# SCO6195 (Acetyl-coenzyme A synthetase), Streptomyces coelicolor

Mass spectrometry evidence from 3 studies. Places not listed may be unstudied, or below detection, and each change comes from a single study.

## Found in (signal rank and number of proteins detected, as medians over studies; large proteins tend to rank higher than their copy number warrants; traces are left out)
* cultured cells — #600 of 2000 (3 studies, 460 to 1100)

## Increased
* atrA overexpression vs empty vector, both in scbA deletion strain, 27 h [Streptomyces coelicolor A3(2) scbA deletion strains grown on solid 79NG medium]: 2.5-fold (n=3)

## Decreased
* strain 2H1A vs wild type [Streptomyces coelicolor colonies grown on SFM agar]: 1.7-fold (n=3)
* strain 2H1I vs wild type [Streptomyces coelicolor colonies grown on SFM agar]: 2.8-fold (n=3)
* strain 8H1B vs wild type [Streptomyces coelicolor colonies grown on SFM agar]: 2.3-fold (n=3)
* strain 9H1A vs wild type [Streptomyces coelicolor colonies grown on SFM agar]: 1.6-fold (n=3)
* strain 9H1B vs wild type [Streptomyces coelicolor colonies grown on SFM agar]: 1.9-fold (n=3)